**MPDU1 – Mannose-P-dolichol utilization defect 1 in Chlorocebus sabaeus**

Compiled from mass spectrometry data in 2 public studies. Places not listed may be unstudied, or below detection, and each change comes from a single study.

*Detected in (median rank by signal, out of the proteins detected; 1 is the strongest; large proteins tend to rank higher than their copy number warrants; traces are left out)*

- COS-7 cells: rank 1200 of 7900 (1 study)
- Vero E6 cells: rank 2200 of 6100 (1 study)
- Vero E6 cells (Chlorocebus sabaeus with Severe acute respiratory syndrome coronavirus 2): rank 2400 of 6100 (1 study)